== Felis catus CYB5R1, NADH-cytochrome b5 reductase ==

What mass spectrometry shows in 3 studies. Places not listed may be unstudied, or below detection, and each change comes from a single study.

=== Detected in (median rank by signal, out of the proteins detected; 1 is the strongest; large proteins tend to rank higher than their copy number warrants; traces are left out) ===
- skeletal muscle  no. 240 of 2100 (1 study)
- renal cortex  no. 570 of 2600 (1 study)
- renal medulla  no. 580 of 2400 (1 study)
- oocytes  no. 890 of 3200 (1 study)